**Mus musculus Slc22a21 Solute carrier family 22 member 21**

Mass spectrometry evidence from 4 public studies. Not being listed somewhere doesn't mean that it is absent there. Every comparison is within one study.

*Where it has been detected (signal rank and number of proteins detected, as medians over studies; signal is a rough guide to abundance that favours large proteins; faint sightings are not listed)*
  sperm | rank 950 of 4600 (2 studies, 590 to 1300)
  testis | rank 4300 of 8400 (1 study)

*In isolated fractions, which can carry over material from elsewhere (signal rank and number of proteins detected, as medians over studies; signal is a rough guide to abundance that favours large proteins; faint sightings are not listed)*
  testis, extracellular vesicles | rank 62 of 500 (1 study)